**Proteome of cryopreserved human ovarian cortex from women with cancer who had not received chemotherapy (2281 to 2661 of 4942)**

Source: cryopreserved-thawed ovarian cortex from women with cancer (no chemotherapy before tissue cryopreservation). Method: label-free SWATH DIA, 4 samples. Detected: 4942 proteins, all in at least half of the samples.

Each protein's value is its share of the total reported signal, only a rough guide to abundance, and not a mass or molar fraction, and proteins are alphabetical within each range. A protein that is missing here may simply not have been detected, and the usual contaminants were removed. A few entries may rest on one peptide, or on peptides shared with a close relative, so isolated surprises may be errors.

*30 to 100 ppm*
  A0A087X232
  A0A6Q8PF18, Tripartite motif-containing protein 2
  AAAS, Aladin
  AAMDC, Mth938 domain-containing protein
  ACAP2, Arf-GAP with coiled-coil, ANK repeat and PH domain-containing protein 2
  ACAT2, Acetyl-CoA acetyltransferase, cytosolic
  ACOT13, Acyl-coenzyme A thioesterase 13
  ACSF2, Medium-chain acyl-CoA ligase ACSF2, mitochondrial
  ACTR10, Actin-related protein 10
  ADNP, Activity-dependent neuroprotector homeobox protein
  ADPGK, ADP-dependent glucokinase
  AGK, Acylglycerol kinase, mitochondrial
  AGO3, Protein argonaute-3
  AGPAT1, 1-acyl-sn-glycerol-3-phosphate acyltransferase alpha
  AIDA, Axin interactor, dorsalization-associated protein
  AP1G1, AP-1 complex subunit gamma-1
  AP3S1, AP-3 complex subunit sigma-1
  APIP, Methylthioribulose-1-phosphate dehydratase
  APOC2, Apolipoprotein C-II
  APOE, Apolipoprotein E
  APOOL, MICOS complex subunit MIC27
  AQR, RNA helicase aquarius
  ARHGEF11, Rho guanine nucleotide exchange factor 11
  ARIH1, E3 ubiquitin-protein ligase ARIH1
  ARL1, ADP-ribosylation factor-like protein 1
  ARL6IP1, ADP-ribosylation factor-like protein 6-interacting protein 1
  ARPP19, cAMP-regulated phosphoprotein 19
  ATAD1, Outer mitochondrial transmembrane helix translocase
  ATAD3A, ATPase family AAA domain-containing protein 3A
  ATP1B3, Sodium/potassium-transporting ATPase subunit beta-3
  ATP6V0D1, V-type proton ATPase subunit d 1
  ATP6V1B2, V-type proton ATPase subunit B, brain isoform
  ATXN10, Ataxin-10
  ATXN2L, Ataxin-2-like protein
  BABAM1, BRISC and BRCA1-A complex member 1
  BAG3, BAG family molecular chaperone regulator 3
  BDH1, D-beta-hydroxybutyrate dehydrogenase, mitochondrial
  BIN1, Myc box-dependent-interacting protein 1
  BLOC1S2, Biogenesis of lysosome-related organelles complex 1 subunit 2
  BORCS6, BLOC-1-related complex subunit 6
  BRI3BP, BRI3-binding protein
  BRIX1, Ribosome biogenesis protein BRX1 homolog
  BROX, BRO1 domain-containing protein BROX
  BTF3, Transcription factor BTF3
  BUD31, Protein BUD31 homolog
  C9JF46
  CAPN5, Calpain-5
  CCDC47, PAT complex subunit CCDC47
  CCDC6, Coiled-coil domain-containing protein 6
  CD2BP2, CD2 antigen cytoplasmic tail-binding protein 2
  CD44, CD44 antigen
  CD46, Membrane cofactor protein
  CD63, CD63 antigen
  CDKN1B, Cyclin-dependent kinase inhibitor 1B
  CES1, Liver carboxylesterase 1
  CFAP20, Cilia- and flagella-associated protein 20
  CGGBP1, CGG triplet repeat-binding protein 1
  CHMP3, Charged multivesicular body protein 3
  CHMP5, Charged multivesicular body protein 5
  CHPF, Chondroitin sulfate synthase 2
  CKAP5, Cytoskeleton-associated protein 5
  CLIP2, CAP-Gly domain-containing linker protein 2
  CLPTM1, Putative lipid scramblase CLPTM1
  CLTCL1, Clathrin heavy chain 2
  COA3, Cytochrome c oxidase assembly factor 3 homolog, mitochondrial
  COQ7, NADPH-dependent 3-demethoxyubiquinone 3-hydroxylase, mitochondrial
  COTL1, Coactosin-like protein
  COX7B, Cytochrome c oxidase subunit 7B, mitochondrial
  CPM, Carboxypeptidase M
  CPSF1, Cleavage and polyadenylation specificity factor subunit 1
  CREG1, Protein CREG1
  CRMP1, Dihydropyrimidinase-related protein 1
  CRNKL1, Crooked neck-like protein 1
  CSK, Tyrosine-protein kinase CSK
  CST3, Cystatin-C
  CSTF2T, Cleavage stimulation factor subunit 2 tau variant
  CTR9, RNA polymerase-associated protein CTR9 homolog
  CYB5R2, NADH-cytochrome b5 reductase 2
  CYBC1, Cytochrome b-245 chaperone 1
  DCAF7, DDB1- and CUL4-associated factor 7
  DCPS, m7GpppX diphosphatase
  DCTN4, Dynactin subunit 4
  DDX42, ATP-dependent RNA helicase DDX42
  DDX47, Probable ATP-dependent RNA helicase DDX47
  DENND4A, C-myc promoter-binding protein
  DGLUCY, D-glutamate cyclase, mitochondrial
  DGUOK, Deoxyguanosine kinase, mitochondrial
  DIMT1, Dimethyladenosine transferase
  DIS3, Exosome complex exonuclease RRP44
  DMAC2L, ATP synthase subunit s, mitochondrial
  DNAJC10, DnaJ homolog subfamily C member 10
  DNAJC2, DnaJ homolog subfamily C member 2
  DNAJC9, DnaJ homolog subfamily C member 9
  DNASE2, Deoxyribonuclease-2-alpha
  DPF2, Zinc finger protein ubi-d4
  DPP3, Dipeptidyl peptidase 3
  DPP7, Dipeptidyl peptidase 2
  DRG2, Developmentally-regulated GTP-binding protein 2
  DTD1, D-aminoacyl-tRNA deacylase 1
  ECHDC3, Enoyl-CoA hydratase domain-containing protein 3, mitochondrial
  EIF2B4, Translation initiation factor eIF2B subunit delta
  EIF5B, Eukaryotic translation initiation factor 5B
  ELP1, Elongator complex protein 1
  EML4, Echinoderm microtubule-associated protein-like 4
  ENSA, Alpha-endosulfine
  EPB41L3, Band 4.1-like protein 3
  EPHB2, Ephrin type-B receptor 2
  EPM2AIP1, EPM2A-interacting protein 1
  EPS15, Epidermal growth factor receptor substrate 15
  ERCC2, General transcription and DNA repair factor IIH helicase subunit XPD
  ERG28, Ergosterol biosynthetic protein 28 homolog
  ERMP1, Endoplasmic reticulum metallopeptidase 1
  ETHE1, Persulfide dioxygenase ETHE1, mitochondrial
  EXOC1, Exocyst complex component 1
  EXOC5, Exocyst complex component 5
  FABP5, Fatty acid-binding protein 5
  FAHD2A, Oxaloacetate tautomerase FAHD2A, mitochondrial
  FDPS, Farnesyl pyrophosphate synthase
  FMNL2, Formin-like protein 2
  FN3KRP, Ketosamine-3-kinase
  FTH1, Ferritin heavy chain
  FTO, Alpha-ketoglutarate-dependent dioxygenase FTO
  FXN, Frataxin, mitochondrial
  GADD45GIP1, Large ribosomal subunit protein mL64
  GALNT2, Polypeptide N-acetylgalactosaminyltransferase 2
  GATAD2B, Transcriptional repressor p66-beta
  GLB1, Beta-galactosidase
  GLIPR2, Golgi-associated plant pathogenesis-related protein 1
  GLRX, Glutaredoxin-1
  GLRX5, Glutaredoxin-related protein 5, mitochondrial
  GM2A, Ganglioside GM2 activator
  GMPPB, Mannose-1-phosphate guanylyltransferase catalytic subunit beta
  GNL3, Guanine nucleotide-binding protein-like 3
  GOLM1, Golgi membrane protein 1
  GOPC, Golgi-associated PDZ and coiled-coil motif-containing protein
  GRPEL1, GrpE protein homolog 1, mitochondrial
  GTF3C4, General transcription factor 3C polypeptide 4
  GUSB, Beta-glucuronidase
  GYS1, Glycogen [starch] synthase, muscle
  H2AX, Histone H2AX
  HDDC2, 5'-deoxynucleotidase HDDC2
  HLA-E, HLA class I histocompatibility antigen, alpha chain E
  HMGN1, Non-histone chromosomal protein HMG-14
  HMGN5, High mobility group nucleosome-binding domain-containing protein 5
  HOOK3, Protein Hook homolog 3
  HSDL1, Inactive hydroxysteroid dehydrogenase-like protein 1
  HSPBP1, Hsp70-binding protein 1
  HTATSF1, 17S U2 SnRNP complex component HTATSF1
  HYCC1, Hyccin
  IDH3B, Isocitrate dehydrogenase [NAD] subunit beta, mitochondrial
  IFT27, Intraflagellar transport protein 27 homolog
  IGF2BP3, Insulin-like growth factor 2 mRNA-binding protein 3
  INA, Alpha-internexin
  IPO7, Importin-7
  IPO9, Importin-9
  IQGAP2, Ras GTPase-activating-like protein IQGAP2
  ISCU, Iron-sulfur cluster assembly enzyme ISCU
  ITSN1, Intersectin-1
  JAGN1, Protein jagunal homolog 1
  KDM1A, Lysine-specific histone demethylase 1A
  KIAA1217, Sickle tail protein homolog
  KPNA4, Importin subunit alpha-3
  KPNA6, Importin subunit alpha-7
  KYAT3, Kynurenine--oxoglutarate transaminase 3
  LANCL2, LanC-like protein 2
  LCMT1, Leucine carboxyl methyltransferase 1
  LGALS7, Galectin-7
  LMAN2L, VIP36-like protein
  LUC7L3, Cisplatin resistance-associated overexpressed protein, isoform CRA_b
  LZIC, Protein LZIC
  M6PR, Cation-dependent mannose-6-phosphate receptor
  MAD1L1, Mitotic spindle assembly checkpoint protein MAD1
  MAP1A, Microtubule-associated protein 1A
  MAP2K1, Dual specificity mitogen-activated protein kinase kinase 1
  MAPT, Microtubule-associated protein tau
  MAVS, Mitochondrial antiviral-signaling protein
  MCCC1, Methylcrotonoyl-CoA carboxylase subunit alpha, mitochondrial
  MCCC2, methylcrotonoyl-CoA carboxylase
  MCRIP1, HCG1818442, isoform CRA_a
  MCRS1, Microspherule protein 1
  MCTS1, Malignant T-cell-amplified sequence 1
  MCU, Calcium uniporter protein, mitochondrial
  MEAK7, MTOR-associated protein MEAK7
  MGMT, Methylated-DNA--protein-cysteine methyltransferase
  MIOS, GATOR2 complex protein MIOS
  MOB1B, MOB kinase activator 1B
  MRPS27, Small ribosomal subunit protein mS27
  MT-ATP8, ATP synthase F(0) complex subunit 8
  MTA1, Metastasis-associated protein MTA1
  MTA2, Metastasis-associated protein MTA2
  MTR, Methionine synthase
  MTX1, Metaxin-1
  MTX3, Metaxin-3
  MX1, Interferon-induced GTP-binding protein Mx1
  MXRA7, Matrix-remodeling-associated protein 7
  MYG1, MYG1 exonuclease
  MYH14, Myosin-14
  MYH6, Myosin-6
  NAA10, N-alpha-acetyltransferase 10
  NAB2, NGFI-A-binding protein 2
  NAGA, Alpha-N-acetylgalactosaminidase
  NARS2, Asparaginyl-tRNA synthetase
  NBAS, NBAS subunit of NRZ tethering complex
  NCBP1, Nuclear cap-binding protein subunit 1
  NCSTN, Nicastrin
  NDUFA7, NADH dehydrogenase [ubiquinone] 1 alpha subcomplex subunit 7
  NDUFAF2, NADH dehydrogenase [ubiquinone] 1 alpha subcomplex assembly factor 2
  NDUFB1, NADH dehydrogenase [ubiquinone] 1 beta subcomplex subunit 1
  NDUFB5, NADH dehydrogenase [ubiquinone] 1 beta subcomplex subunit 5, mitochondrial
  NECAP2, Adaptin ear-binding coat-associated protein 2
  NELFCD, Negative elongation factor C/D
  NEXN, Nexilin
  NFIX, Nuclear factor 1 X-type
  NFS1, Cysteine desulfurase
  NIPBL, Nipped-B-like protein
  NMT1, Glycylpeptide N-tetradecanoyltransferase 1
  NNT, NAD(P) transhydrogenase, mitochondrial
  NRBP1, Nuclear receptor-binding protein
  NRF1, Nuclear respiratory factor 1
  NSL1, Kinetochore-associated protein NSL1 homolog
  NSUN2, RNA cytosine C(5)-methyltransferase NSUN2
  NUDT4, Diphosphoinositol polyphosphate phosphohydrolase 2
  NUDT4B, Diphosphoinositol polyphosphate phosphohydrolase NUDT4B
  NUDT5, ADP-sugar pyrophosphatase
  NUMB, Protein numb homolog
  NUP35, Nucleoporin NUP35
  NUP37, Nucleoporin Nup37
  NUP58, Nucleoporin p58/p45
  NUP88, Nuclear pore complex protein Nup88
  NXF1, Nuclear RNA export factor 1
  OLA1, Obg-like ATPase 1
  PACSIN3, Protein kinase C and casein kinase substrate in neurons protein 3
  PAF1, RNA polymerase II-associated factor 1 homolog
  PAWR, PRKC apoptosis WT1 regulator protein
  PCDH17, Protocadherin-17
  PCIF1, mRNA (2'-O-methyladenosine-N(6)-)-methyltransferase
  PCYOX1L, Prenylcysteine oxidase 1-like
  PDCD10, Programmed cell death protein 10
  PDLIM3, PDZ and LIM domain protein 3
  PEG10, Retrotransposon-derived protein PEG10
  PELP1, Proline-, glutamic acid- and leucine-rich protein 1
  PFDN4, Prefoldin subunit 4
  PGM3, Phosphoacetylglucosamine mutase
  PHIP, PH-interacting protein
  PIGK, GPI-anchor transamidase
  PITHD1, PITH domain-containing protein 1
  PITPNB, Phosphatidylinositol transfer protein beta isoform
  PLAA, Phospholipase A-2-activating protein
  PLBD2, Putative phospholipase B-like 2
  PLCB3, 1-phosphatidylinositol 4,5-bisphosphate phosphodiesterase beta-3
  PLEKHA5, Pleckstrin homology domain-containing family A member 5
  PLG, Plasminogen
  PLOD3, Multifunctional procollagen lysine hydroxylase and glycosyltransferase LH3
  PLRG1, Pleiotropic regulator 1
  PM20D2, Xaa-Arg dipeptidase
  PMPCB, Mitochondrial-processing peptidase subunit beta
  PNPO, Pyridoxine-5'-phosphate oxidase
  POFUT1, GDP-fucose protein O-fucosyltransferase 1
  POFUT2, GDP-fucose protein O-fucosyltransferase 2
  POLR1C, DNA-directed RNA polymerases I and III subunit RPAC1
  POLR2J, DNA-directed RNA polymerase II subunit RPB11-a
  POLR2L, DNA-directed RNA polymerases I, II, and III subunit RPABC5
  POLR2M, DNA-directed RNA polymerase II subunit GRINL1A
  POMGNT2, Protein O-linked-mannose beta-1,4-N-acetylglucosaminyltransferase 2
  PPIF, Peptidyl-prolyl cis-trans isomerase F, mitochondrial
  PPIL3, Peptidyl-prolyl cis-trans isomerase
  PPL, Periplakin
  PPME1, Protein phosphatase methylesterase 1
  PPOX, Protoporphyrinogen oxidase
  PPP1R12C, Protein phosphatase 1 regulatory subunit 12C
  PPP1R21, Protein phosphatase 1 regulatory subunit 21
  PRCP, Lysosomal Pro-X carboxypeptidase
  PRKACB, cAMP-dependent protein kinase catalytic subunit beta
  PRKAG1, 5'-AMP-activated protein kinase subunit gamma-1
  PROCR, Endothelial protein C receptor
  PRP4K, Serine/threonine-protein kinase PRP4 homolog
  PRPF38A, Pre-mRNA-splicing factor 38A
  PSMB8, Proteasome subunit beta type-8
  PSMD9, 26S proteasome non-ATPase regulatory subunit 9
  PSMF1, Proteasome inhibitor PI31 subunit
  PTDSS1, Phosphatidylserine synthase 1
  PTRHD1, Putative peptidyl-tRNA hydrolase PTRHD1
  PXDN, Peroxidasin homolog
  QNG1, Queuosine 5'-phosphate N-glycosylase/hydrolase
  RAB33B, Ras-related protein Rab-33B
  RAB3B, Ras-related protein Rab-3B
  RABL6, Rab-like protein 6
  RAI14, Ankycorbin
  RAVER1, Ribonucleoprotein PTB-binding 1
  RBM12B, RNA-binding protein 12B
  RBPJ, Recombining binding protein suppressor of hairless
  RBX1, E3 ubiquitin-protein ligase RBX1
  RCOR1, REST corepressor 1
  RDH14, Retinol dehydrogenase 14
  RER1, Protein RER1
  RGPD4, RanBP2-like and GRIP domain-containing protein 4
  RIDA, 2-iminobutanoate/2-iminopropanoate deaminase
  RIMOC1, RAB7A-interacting MON1-CCZ1 complex subunit 1
  RING1, E3 ubiquitin-protein ligase RING1
  RMDN3, Regulator of microtubule dynamics protein 3
  RNF114, E3 ubiquitin-protein ligase RNF114
  RNF40, E3 ubiquitin-protein ligase BRE1B
  RP2, Protein XRP2
  RPS6KB1, Ribosomal protein S6 kinase beta-1
  RRAGA, Ras-related GTP-binding protein A
  RRAGC, Ras-related GTP-binding protein C
  RRS1, Ribosome biogenesis regulatory protein homolog
  SARS2, Serine--tRNA ligase, mitochondrial
  SCRN2, Secernin-2
  SEC23IP, SEC23-interacting protein
  SEC24C, Protein transport protein Sec24C
  SEC24D, Protein transport protein Sec24D
  SEC63, Translocation protein SEC63 homolog
  SERPIND1, Heparin cofactor 2
  SF3B6, Splicing factor 3B subunit 6
  SHPK, Sedoheptulokinase
  SIN3A, Paired amphipathic helix protein Sin3a
  SLC25A20, Mitochondrial carnitine/acylcarnitine carrier protein
  SMAD4, Mothers against decapentaplegic homolog 4
  SMARCC1, SWI/SNF complex subunit SMARCC1
  SPCS1, Signal peptidase complex subunit 1
  SPIN1, Spindlin-1
  SPR, Sepiapterin reductase
  SRPRA, Signal recognition particle receptor subunit alpha
  SSH3, Protein phosphatase Slingshot homolog 3
  STAG1, Cohesin subunit SA-1
  STAT3, Signal transducer and activator of transcription
  STING1, Stimulator of interferon genes protein
  STK26, Serine/threonine-protein kinase 26
  STX4, Syntaxin-4
  SUPT4H1, Transcription elongation factor SPT4
  SWAP70, Switch-associated protein 70
  SYNJ2BP, Synaptojanin-2-binding protein
  TACO1, Translational activator of cytochrome c oxidase 1
  THOC2, THO complex subunit 2
  THOC3, THO complex subunit 3
  THTPA, Thiamine-triphosphatase
  TIMM50, Mitochondrial import inner membrane translocase subunit TIM50
  TIMP2, Metalloproteinase inhibitor 2
  TK2, Thymidine kinase 2, mitochondrial
  TMBIM6, Bax inhibitor 1
  TMEM11, Transmembrane protein 11, mitochondrial
  TMEM214, Transmembrane protein 214
  TMLHE, Trimethyllysine dioxygenase, mitochondrial
  TOM1L2, TOM1-like protein 2
  TOMM40, Mitochondrial import receptor subunit TOM40 homolog
  TOMM5, Mitochondrial import receptor subunit TOM5 homolog
  TOMM6, Mitochondrial import receptor subunit TOM6 homolog
  TRAPPC5, Trafficking protein particle complex subunit 5
  TRIP6, Thyroid receptor-interacting protein 6
  TRIR, Telomerase RNA component interacting RNase
  TRMT112, Multifunctional methyltransferase subunit TRM112-like protein
  TSG101, Tumor susceptibility gene 101 protein
  TSPAN9, Tetraspanin-9
  TTC1, Tetratricopeptide repeat protein 1
  TXN2, Thioredoxin, mitochondrial
  TYW5, tRNA wybutosine-synthesizing protein 5
  UBA6, Ubiquitin-like modifier-activating enzyme 6
  UBAP2L, Ubiquitin-associated protein 2-like
  UBL5, Ubiquitin-like protein 5
  UBLCP1, Ubiquitin-like domain-containing CTD phosphatase 1
  UBQLN4, Ubiquilin-4
  UBXN1, UBX domain-containing protein 1
  UQCC2, Ubiquinol-cytochrome c reductase complex assembly factor 2
  VEZF1, Vascular endothelial zinc finger 1
  VPS13C, Intermembrane lipid transfer protein VPS13C
  VPS41, Vacuolar protein sorting-associated protein 41 homolog
  WASH3P, Putative WAS protein family homolog 3
  WDR11, WD repeat-containing protein 11
  WDR87, WD repeat-containing protein 87
  WDR91, WD repeat-containing protein 91
  WLS, Protein wntless homolog
  XAB2, Pre-mRNA-splicing factor SYF1
  XPC, DNA repair protein complementing XP-C cells
  XPNPEP1, Xaa-Pro aminopeptidase 1
  XPOT, Exportin-T
  XRN2, 5'-3' exoribonuclease 2
  YBX3, Y-box-binding protein 3
  YKT6, Synaptobrevin homolog YKT6
  YY1, Transcriptional repressor protein YY1
  ZC3H18, Zinc finger CCCH domain-containing protein 18